Title: hibadha – 3-hydroxyisobutyrate dehydrogenase, Danio rerio [Q6DC72]

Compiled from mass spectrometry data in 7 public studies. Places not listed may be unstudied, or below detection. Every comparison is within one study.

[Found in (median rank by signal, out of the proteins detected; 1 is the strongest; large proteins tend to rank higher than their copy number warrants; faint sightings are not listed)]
eye: rank 1400 of 2700 (1 study)
atrium: rank 2000 of 5300 (1 study)
larval trunk: rank 2100 of 5700 (1 study)
ventricle: rank 2000 of 5000 (1 study)
sperm: rank 2200 of 4700 (1 study)
PAC2 cells: rank 2500 of 6400 (1 study)
liver: rank 2500 of 5200 (1 study)
larva: rank 3900 of 6000 (1 study)

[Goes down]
bbs1 knockout vs wild type, in whole eyes of adult zebrafish: 9.1-fold (n=4)